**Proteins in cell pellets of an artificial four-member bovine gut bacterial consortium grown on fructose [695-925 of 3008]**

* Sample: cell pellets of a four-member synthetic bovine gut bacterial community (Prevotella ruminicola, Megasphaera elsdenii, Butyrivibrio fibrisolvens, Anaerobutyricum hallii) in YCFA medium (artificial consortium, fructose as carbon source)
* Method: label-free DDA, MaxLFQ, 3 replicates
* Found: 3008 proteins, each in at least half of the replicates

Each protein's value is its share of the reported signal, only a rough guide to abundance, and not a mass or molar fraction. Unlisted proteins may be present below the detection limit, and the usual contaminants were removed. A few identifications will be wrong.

flavodoxin (AVO73791.1) from Megasphaera elsdenii: 220 ppm; ABC-type glycerol-3-phosphate transport system, substrate-binding protein (SHH45800.1) from Butyrivibrio fibrisolvens: 220 ppm; lysine--tRNA ligase (AVO73821.1) from Megasphaera elsdenii: 220 ppm; D-alanyl-D-alanine carboxypeptidase (AVO74175.1) from Megasphaera elsdenii: 220 ppm; hypothetical protein C6362_00145 (AVO73491.1) from Megasphaera elsdenii: 220 ppm; dihydrofolate reductase (SHI38796.1) from Butyrivibrio fibrisolvens: 220 ppm; redox-sensing transcriptional repressor (SHI24225.1) from Butyrivibrio fibrisolvens: 220 ppm; small subunit ribosomal protein S1 (SHI05094.1) from Butyrivibrio fibrisolvens: 220 ppm.
copper-translocating P-type ATPase (AVO74195.1) from Megasphaera elsdenii: 220 ppm; 3-hydroxyacyl-[acyl-carrier-protein] dehydratase (SHI49208.1) from Butyrivibrio fibrisolvens: 220 ppm; methionyl-tRNA synthetase (SHI29052.1) from Butyrivibrio fibrisolvens: 220 ppm; Acetyltransferase (GNAT) family protein (SHI21856.1) from Butyrivibrio fibrisolvens: 220 ppm; Alpha galactosidase A (SHI34871.1) from Butyrivibrio fibrisolvens: 220 ppm; glutamyl-tRNA synthetase (SHH88488.1) from Butyrivibrio fibrisolvens: 220 ppm; DNA-binding transcriptional regulator, Lrp family (SHH68137.1) from Butyrivibrio fibrisolvens: 220 ppm; 5'-deoxynucleotidase (SHH48616.1) from Butyrivibrio fibrisolvens: 210 ppm.
lipoprotein (WP_013063848.1): 210 ppm; hypothetical protein (WP_013064571.1) from Prevotella ruminicola: 210 ppm; acetyl-CoA C-acetyltransferase (WP_096238950.1): 210 ppm; oligopeptide transport system ATP-binding protein (SHH12726.1) from Butyrivibrio fibrisolvens: 210 ppm; histidyl-tRNA synthetase (SHI11929.1) from Butyrivibrio fibrisolvens: 210 ppm; GLPGLI family protein (WP_013065117.1) from Prevotella ruminicola: 210 ppm; Beta-xylosidase (SHH85878.1) from Butyrivibrio fibrisolvens: 210 ppm; hypothetical protein SAMN02745229_00632 (SHH54537.1) from Butyrivibrio fibrisolvens: 210 ppm.
glycine hydroxymethyltransferase (SHI25540.1) from Butyrivibrio fibrisolvens: 210 ppm; phosphomethylpyrimidine synthase ThiC (AVO75467.1) from Megasphaera elsdenii: 210 ppm; OmpH family outer membrane protein (WP_013063167.1): 210 ppm; Nitroreductase (SHI49958.1) from Butyrivibrio fibrisolvens: 210 ppm; anti-sigma B factor antagonist (SHH67574.1) from Butyrivibrio fibrisolvens: 210 ppm; carbamoyl-phosphate synthase small subunit (SHI47346.1) from Butyrivibrio fibrisolvens: 210 ppm; ribose-phosphate pyrophosphokinase (SHH48736.1) from Butyrivibrio fibrisolvens: 210 ppm; M13 family metallopeptidase (WP_143040162.1) from Prevotella ruminicola: 210 ppm.
16S rRNA (uracil(1498)-N(3))-methyltransferase (WP_033151081.1): 210 ppm; Uncharacterized conserved protein, contains tandem ACT domains (SHI24487.1) from Butyrivibrio fibrisolvens: 210 ppm; phosphate:acyl-[acyl carrier protein] acyltransferase (SHH47599.1) from Butyrivibrio fibrisolvens: 210 ppm; Chromosome partitioning ATPase, Mrp family, contains Fe-S cluster (SHI22849.1) from Butyrivibrio fibrisolvens: 210 ppm; hypothetical protein (WP_074683885.1) from Prevotella ruminicola: 210 ppm; argininosuccinate synthase (AVO73789.1) from Megasphaera elsdenii: 210 ppm; Regulator of protease activity HflC, stomatin/prohibitin superfamily (SHI36567.1) from Butyrivibrio fibrisolvens: 210 ppm; insulinase family protein (WP_041386844.1) from Prevotella ruminicola: 210 ppm.
FprA family A-type flavoprotein (WP_041386000.1) from Prevotella ruminicola: 210 ppm; translation initiation factor IF-2 (SHI59001.1) from Butyrivibrio fibrisolvens: 210 ppm; 50S ribosomal protein L15 (WP_013064744.1): 210 ppm; elongation factor Tu (WP_096241211.1) from Anaerobutyricum hallii: 210 ppm; YicC family protein (AVO75317.1) from Megasphaera elsdenii: 210 ppm; transcriptional repressor NrdR (SHH53993.1) from Butyrivibrio fibrisolvens: 210 ppm; NADH:flavin oxidoreductase (WP_014016597.1) from Megasphaera elsdenii: 210 ppm; putative uncharacterized protein (CCC73906.1) from Megasphaera elsdenii: 210 ppm.
SCP-2 sterol transfer family protein (SHJ05383.1) from Butyrivibrio fibrisolvens: 210 ppm; transcriptional regulator, TetR family (SHI11586.1) from Butyrivibrio fibrisolvens: 210 ppm; ATP synthase F1 subunit delta (AVO75192.1) from Megasphaera elsdenii: 210 ppm; fructokinase (SHH85202.1) from Butyrivibrio fibrisolvens: 210 ppm; Stp1/IreP family PP2C-type Ser/Thr phosphatase (AVO75328.1) from Megasphaera elsdenii: 200 ppm; NAD(P)H nitroreductase (WP_013064502.1): 200 ppm; N-acetyltransferase (AVO74623.1) from Megasphaera elsdenii: 200 ppm; nickel-dependent lactate racemase (AVO74885.1) from Megasphaera elsdenii: 200 ppm.
30S ribosomal protein S3 (AVO74428.1) from Megasphaera elsdenii: 200 ppm; hypothetical protein C6362_02715 (AVO73944.1) from Megasphaera elsdenii: 200 ppm; purine-nucleoside phosphorylase (SHH87880.1) from Butyrivibrio fibrisolvens: 200 ppm; ribosome-binding factor A (SHI59052.1) from Butyrivibrio fibrisolvens: 200 ppm; type B 50S ribosomal protein L31 (WP_013064062.1): 200 ppm; Fe-S cluster assembly protein SufB (SHI26001.1) from Butyrivibrio fibrisolvens: 200 ppm; xylulose-5-phosphate/fructose-6-phosphate phosphoketolase (SHI18727.1) from Butyrivibrio fibrisolvens: 200 ppm; cysteine synthase A (WP_013064323.1): 200 ppm.
phosphocarrier protein (SHH52740.1) from Butyrivibrio fibrisolvens: 200 ppm; UDP-4-amino-4,6-dideoxy-N-acetyl-beta-L-altrosamine transaminase (SHI31646.1) from Butyrivibrio fibrisolvens: 200 ppm; zinc-ribbon domain-containing protein (SHI38533.1) from Butyrivibrio fibrisolvens: 200 ppm; lactate utilization protein (AVO74007.1) from Megasphaera elsdenii: 200 ppm; MoxR family ATPase (WP_013065531.1): 200 ppm; UDP-glucose 4-epimerase GalE (WP_013063716.1): 200 ppm; histidine triad (HIT) family protein (SHI25865.1) from Butyrivibrio fibrisolvens: 200 ppm; UDP-N-acetylglucosamine 4-epimerase (SHI03632.1) from Butyrivibrio fibrisolvens: 200 ppm.
two-component system, chemotaxis family, response regulator CheB (SHI15366.1) from Butyrivibrio fibrisolvens: 200 ppm; YbaB/EbfC family nucleoid-associated protein (AVO74142.1) from Megasphaera elsdenii: 200 ppm; beta-ketoacyl-ACP synthase II (WP_013064787.1) from Prevotella ruminicola: 200 ppm; type I glyceraldehyde-3-phosphate dehydrogenase (WP_096239477.1): 200 ppm; arabinogalactan oligomer / maltooligosaccharide transport system permease protein (SHI47077.1) from Butyrivibrio fibrisolvens: 200 ppm; hypothetical protein C6362_07375 (AVO74761.1) from Megasphaera elsdenii: 190 ppm; 50S ribosomal protein L13 (AVO74916.1) from Megasphaera elsdenii: 190 ppm; large subunit ribosomal protein L9 (SHI04668.1) from Butyrivibrio fibrisolvens: 190 ppm.
leucyl-tRNA synthetase (SHI48475.1) from Butyrivibrio fibrisolvens: 190 ppm; hypothetical protein (WP_013065198.1) from Prevotella ruminicola: 190 ppm; 5-(carboxyamino)imidazole ribonucleotide mutase (WP_013065668.1): 190 ppm; pyruvate, phosphate dikinase (WP_013063640.1) from Prevotella ruminicola: 190 ppm; flagellar operon protein TIGR03826 (SHI20431.1) from Butyrivibrio fibrisolvens: 190 ppm; acyl-CoA dehydrogenase (WP_013063855.1) from Prevotella ruminicola: 190 ppm; carbon storage regulator, CsrA (SHI28493.1) from Butyrivibrio fibrisolvens: 190 ppm; UDP-N-acetylmuramoylalanine--D-glutamate ligase (SHH54163.1) from Butyrivibrio fibrisolvens: 190 ppm.
protein of unknown function (SHI11967.1) from Butyrivibrio fibrisolvens: 190 ppm; phosphotransferase system, enzyme I, PtsI (SHH52783.1) from Butyrivibrio fibrisolvens: 190 ppm; UDP-N-acetylmuramoyl-tripeptide--D-alanyl-D-alanine ligase (SHI20055.1) from Butyrivibrio fibrisolvens: 190 ppm; Fe-S cluster assembly protein SufB (AVO74960.1) from Megasphaera elsdenii: 190 ppm; transcription termination/antitermination protein NusA (WP_028906567.1): 190 ppm; hypothetical protein (WP_143040171.1) from Prevotella ruminicola: 190 ppm; thioredoxin (WP_013065318.1) from Prevotella ruminicola: 190 ppm; phenylalanyl-tRNA synthetase, alpha subunit (SHI24512.1) from Butyrivibrio fibrisolvens: 190 ppm.
PH domain-containing protein (SHI27734.1) from Butyrivibrio fibrisolvens: 190 ppm; 50S ribosomal protein L30 (AVO74440.1) from Megasphaera elsdenii: 190 ppm; hypothetical protein SAMN02745229_03920 (SHI97349.1) from Butyrivibrio fibrisolvens: 190 ppm; pyruvate formate lyase activating enzyme (SHI28575.1) from Butyrivibrio fibrisolvens: 190 ppm; 50S ribosomal protein L27 (AVO73492.1) from Megasphaera elsdenii: 190 ppm; alpha/beta fold hydrolase (WP_014016167.1) from Megasphaera elsdenii: 190 ppm; pyruvate:ferredoxin (flavodoxin) oxidoreductase (WP_013065372.1): 190 ppm; 2-oxoglutarate ferredoxin oxidoreductase subunit gamma (WP_013063811.1): 190 ppm.
alpha-N-arabinofuranosidase (SHI55562.1) from Butyrivibrio fibrisolvens: 190 ppm; ATP-dependent Clp protease ATP-binding subunit ClpX (SHI98309.1) from Butyrivibrio fibrisolvens: 190 ppm; DNA-binding transcriptional regulator, MocR family, contains an aminotransferase domain (SHH82476.1) from Butyrivibrio fibrisolvens: 190 ppm; aldehyde dehydrogenase family protein (AVO74939.1) from Megasphaera elsdenii: 190 ppm; fumarate reductase/succinate dehydrogenase flavoprotein subunit (WP_013063542.1) from Prevotella ruminicola: 180 ppm; DNA-binding protein (WP_013065084.1) from Prevotella ruminicola: 180 ppm; carbamoyl-phosphate synthase large subunit (SHI03775.1) from Butyrivibrio fibrisolvens: 180 ppm; 5-methylthioadenosine/S-adenosylhomocysteine deaminase (SHH87911.1) from Butyrivibrio fibrisolvens: 180 ppm.
chaperonin GroEL (WP_013065434.1): 180 ppm; hypothetical protein C6362_10060 (AVO75257.1) from Megasphaera elsdenii: 180 ppm; flavodoxin family protein (AVO73481.1) from Megasphaera elsdenii: 180 ppm; SufD family Fe-S cluster assembly protein (AVO74961.1) from Megasphaera elsdenii: 180 ppm; tripartite ATP-independent transporter solute receptor, DctP family (SHH56267.1) from Butyrivibrio fibrisolvens: 180 ppm; energy transducer TonB (WP_013065441.1) from Prevotella ruminicola: 180 ppm; RagB/SusD family nutrient uptake outer membrane protein (WP_013064300.1) from Prevotella ruminicola: 180 ppm; phosphoribosylglycinamide formyltransferase-1 (SHI46573.1) from Butyrivibrio fibrisolvens: 180 ppm.
methionyl-tRNA formyltransferase (SHI90179.1) from Butyrivibrio fibrisolvens: 180 ppm; Nicotinamidase-related amidase (SHH42980.1) from Butyrivibrio fibrisolvens: 180 ppm; TonB-dependent receptor (WP_013064750.1) from Prevotella ruminicola: 180 ppm; glycine cleavage system protein GcvH (WP_013064567.1): 180 ppm; Multidrug efflux pump subunit AcrA (membrane-fusion protein) (SHH45713.1) from Butyrivibrio fibrisolvens: 180 ppm; adenylosuccinate synthase (WP_013065731.1) from Prevotella ruminicola: 180 ppm; polyribonucleotide nucleotidyltransferase (WP_013064198.1) from Prevotella ruminicola: 180 ppm; glucosamine--fructose-6-phosphate aminotransferase (isomerizing) (SHI10804.1) from Butyrivibrio fibrisolvens: 180 ppm.
F-type H+-transporting ATPase subunit b (SHI53408.1) from Butyrivibrio fibrisolvens: 180 ppm; hypothetical protein (WP_013065389.1) from Prevotella ruminicola: 180 ppm; fucose isomerase (WP_013065477.1) from Prevotella ruminicola: 180 ppm; dihydroorotate dehydrogenase (AVO75233.1) from Megasphaera elsdenii: 180 ppm; nicotinate-nucleotide adenylyltransferase (SHI23347.1) from Butyrivibrio fibrisolvens: 180 ppm; simple sugar transport system ATP-binding protein (SHH45879.1) from Butyrivibrio fibrisolvens: 180 ppm; F0F1 ATP synthase subunit beta (WP_013063092.1): 180 ppm; 30S ribosomal protein S16 (AVO74672.1) from Megasphaera elsdenii: 180 ppm, detected in 2 of 3.
Putative restriction endonuclease (SHI21986.1) from Butyrivibrio fibrisolvens: 180 ppm; propanediol utilization microcompartment protein PduB (WP_021907063.1): 180 ppm; methylthioribose-1-phosphate isomerase (SHI71044.1) from Butyrivibrio fibrisolvens: 180 ppm; Cobalamin synthesis protein cobW C-terminal domain-containing protein (SHH43156.1) from Butyrivibrio fibrisolvens: 180 ppm; arginine repressor (AVO74646.1) from Megasphaera elsdenii: 180 ppm; sugar kinase (WP_013065722.1): 180 ppm; spermidine synthase (SHH66913.1) from Butyrivibrio fibrisolvens: 180 ppm; hypothetical protein SAMN02745229_01335 (SHI03517.1) from Butyrivibrio fibrisolvens: 180 ppm.
peptide chain release factor 2 (CCC74295.1) from Megasphaera elsdenii: 170 ppm; small subunit ribosomal protein S9 (SHI27198.1) from Butyrivibrio fibrisolvens: 170 ppm; phosphopentomutase (AVO75067.1) from Megasphaera elsdenii: 170 ppm; phosphoenolpyruvate--protein phosphotransferase (AVO74181.1) from Megasphaera elsdenii: 170 ppm; arginyl-tRNA synthetase (SHI25225.1) from Butyrivibrio fibrisolvens: 170 ppm; hypothetical protein (WP_013064705.1) from Prevotella ruminicola: 170 ppm; glutamine synthetase (SHJ10246.1) from Butyrivibrio fibrisolvens: 170 ppm; two-component system, chemotaxis family, response regulator CheY (SHI15464.1) from Butyrivibrio fibrisolvens: 170 ppm.
pyrroline-5-carboxylate reductase (SHI36380.1) from Butyrivibrio fibrisolvens: 170 ppm; RagB/SusD family nutrient uptake outer membrane protein (WP_013064382.1) from Prevotella ruminicola: 170 ppm; 3-isopropylmalate/(R)-2-methylmalate dehydratase large subunit (SHI22836.1) from Butyrivibrio fibrisolvens: 170 ppm; 4-hydroxy-tetrahydrodipicolinate synthase (AVO74650.1) from Megasphaera elsdenii: 170 ppm; trigger factor (SHI29915.1) from Butyrivibrio fibrisolvens: 170 ppm; Uncharacterized conserved protein, contains tandem ACT domains (SHI20000.1) from Butyrivibrio fibrisolvens: 170 ppm; ACT domain-containing protein (SHH42765.1) from Butyrivibrio fibrisolvens: 170 ppm; geranylgeranyl diphosphate synthase, type II (SHI59675.1) from Butyrivibrio fibrisolvens: 170 ppm.
glutathione peroxidase (WP_041385870.1): 170 ppm; cupin domain-containing protein (AVO75421.1) from Megasphaera elsdenii: 170 ppm; hydroxyethylthiazole kinase (AVO73864.1) from Megasphaera elsdenii: 170 ppm; large subunit ribosomal protein L16 (SHI27037.1) from Butyrivibrio fibrisolvens: 170 ppm; D-alanine-D-alanine ligase (SHI20062.1) from Butyrivibrio fibrisolvens: 170 ppm; dephospho-CoA kinase (AVO73571.1) from Megasphaera elsdenii: 170 ppm; SusD/RagB family nutrient-binding outer membrane lipoprotein (WP_013063733.1) from Prevotella ruminicola: 170 ppm; 30S ribosomal protein S11 (AVO74449.1) from Megasphaera elsdenii: 170 ppm.
ATP-dependent protease subunit HslV (AVO75531.1) from Megasphaera elsdenii: 170 ppm; glycine--tRNA ligase (WP_013063866.1): 170 ppm; Nitroreductase (SHJ07178.1) from Butyrivibrio fibrisolvens: 170 ppm; Protein RecA (recA) from Xylanibacter ruminicola: 170 ppm; 8-oxo-dGTP pyrophosphatase MutT, NUDIX family (SHI49907.1) from Butyrivibrio fibrisolvens: 170 ppm; galactokinase (SHH68480.1) from Butyrivibrio fibrisolvens: 170 ppm; Uncharacterized spore protein YtfJ (SHI23062.1) from Butyrivibrio fibrisolvens: 170 ppm; glucokinase (SHI15795.1) from Butyrivibrio fibrisolvens: 170 ppm.
diaminopimelate decarboxylase (SHH82445.1) from Butyrivibrio fibrisolvens: 170 ppm; phenylacetate-CoA ligase (SHI24479.1) from Butyrivibrio fibrisolvens: 170 ppm; XTP/dITP diphosphohydrolase (SHI70475.1) from Butyrivibrio fibrisolvens: 170 ppm; polysaccharide export protein (AVO74457.1) from Megasphaera elsdenii: 170 ppm; D-alanyl-D-alanine carboxypeptidase (AVO73925.1) from Megasphaera elsdenii: 170 ppm; FAD/NAD(P)-binding oxidoreductase (AVO74295.1) from Megasphaera elsdenii: 170 ppm; 6,7-dimethyl-8-ribityllumazine synthase (SHJ03929.1) from Butyrivibrio fibrisolvens: 170 ppm; carboxypeptidase Taq (SHI71090.1) from Butyrivibrio fibrisolvens: 170 ppm.
ribokinase (SHI92712.1) from Butyrivibrio fibrisolvens: 170 ppm; dihydroorotate dehydrogenase electron transfer subunit (AVO75232.1) from Megasphaera elsdenii: 170 ppm; TonB-dependent receptor (WP_041386892.1) from Prevotella ruminicola: 170 ppm; Putative TM nitroreductase (SHI91511.1) from Butyrivibrio fibrisolvens: 170 ppm; peptide deformylase (SHI90143.1) from Butyrivibrio fibrisolvens: 170 ppm; Capsular polysaccharide biosynthesis protein (SHI04250.1) from Butyrivibrio fibrisolvens: 170 ppm, detected in 2 of 3; ech hydrogenase subunit C (SHI12876.1) from Butyrivibrio fibrisolvens: 170 ppm; flavin reductase family protein (AVO73661.1) from Megasphaera elsdenii: 170 ppm.
cell division protein SepF (AVO73876.1) from Megasphaera elsdenii: 170 ppm; aconitate hydratase (SHI43585.1) from Butyrivibrio fibrisolvens: 170 ppm; serine--tRNA ligase (WP_013065156.1): 160 ppm; alpha-mannosidase (WP_013064431.1) from Prevotella ruminicola: 160 ppm; hypothetical protein SAMN02745229_02553 (SHI26302.1) from Butyrivibrio fibrisolvens: 160 ppm; PTS-dependent dihydroxyacetone kinase phosphotransferase subunit DhaM (AVO74539.1) from Megasphaera elsdenii: 160 ppm; Protein of unknown function (SHH13877.1) from Butyrivibrio fibrisolvens: 160 ppm; DNA gyrase subunit B (SHI56063.1) from Butyrivibrio fibrisolvens: 160 ppm.
aminoacyl-histidine dipeptidase (WP_013065490.1) from Prevotella ruminicola: 160 ppm; cysteine desulfurase / selenocysteine lyase (SHI25992.1) from Butyrivibrio fibrisolvens: 160 ppm; bifunctional 4-hydroxy-2-oxoglutarate aldolase/2-dehydro-3-deoxy-phosphogluconate aldolase (WP_033150862.1): 160 ppm; TraB/GumN family protein (WP_013064633.1): 160 ppm; alpha-N-arabinofuranosidase (SHH04414.1) from Butyrivibrio fibrisolvens: 160 ppm; putative multiple sugar transport system ATP-binding protein (SHH89259.1) from Butyrivibrio fibrisolvens: 160 ppm; NAD(P)H dehydrogenase (quinone) (SHH84378.1) from Butyrivibrio fibrisolvens: 160 ppm; small subunit ribosomal protein S7 (SHI26968.1) from Butyrivibrio fibrisolvens: 160 ppm.
multiple sugar transport system substrate-binding protein (SHI35611.1) from Butyrivibrio fibrisolvens: 160 ppm; ribose transport system ATP-binding protein (SHI82102.1) from Butyrivibrio fibrisolvens: 160 ppm; glycine--tRNA ligase subunit alpha (AVO75197.1) from Megasphaera elsdenii: 160 ppm; glucuronate isomerase (SHI19994.1) from Butyrivibrio fibrisolvens: 160 ppm; KpsF/GutQ family sugar-phosphate isomerase (WP_013065130.1): 160 ppm, detected in 2 of 3; hypothetical protein SAMN02745229_01955 (SHI18649.1) from Butyrivibrio fibrisolvens: 160 ppm; alpha-N-arabinofuranosidase (SHH85703.1) from Butyrivibrio fibrisolvens: 160 ppm; acetate kinase (WP_013065574.1) from Prevotella ruminicola: 160 ppm.
hypothetical protein SAMN02745229_02534 (SHI26166.1) from Butyrivibrio fibrisolvens: 160 ppm; purine-binding chemotaxis protein CheW (SHI15347.1) from Butyrivibrio fibrisolvens: 160 ppm; thymidylate synthase (SHI38896.1) from Butyrivibrio fibrisolvens: 160 ppm; DNA-binding transcriptional regulator, MerR family (SHH56809.1) from Butyrivibrio fibrisolvens: 160 ppm; protein tyrosine phosphatase (AVO74456.1) from Megasphaera elsdenii: 160 ppm; Glycosyltransferase involved in cell wall bisynthesis (SHI03572.1) from Butyrivibrio fibrisolvens: 160 ppm; Asp-tRNA(Asn)/Glu-tRNA(Gln) amidotransferase subunit GatC (AVO75489.1) from Megasphaera elsdenii: 160 ppm; ATP synthase F1 subunit gamma (AVO75194.1) from Megasphaera elsdenii: 160 ppm.
ACT domain-containing protein (AVO74593.1) from Megasphaera elsdenii: 160 ppm; EDD domain protein, DegV family (SHI25410.1) from Butyrivibrio fibrisolvens: 160 ppm; phosphoribosylformylglycinamidine synthase (SHI47303.1) from Butyrivibrio fibrisolvens: 160 ppm; ABC transporter ATP-binding protein (AVO74502.1) from Megasphaera elsdenii: 160 ppm, detected in 2 of 3; orotate phosphoribosyltransferase (SHH41887.1) from Butyrivibrio fibrisolvens: 160 ppm; UDP-N-acetylmuramoylalanyl-D-glutamate--2,6-diaminopimelate ligase (SHI90054.1) from Butyrivibrio fibrisolvens: 160 ppm; UDP-N-acetylmuramoyl-L-alanine--D-glutamate ligase (WP_013064845.1): 160 ppm.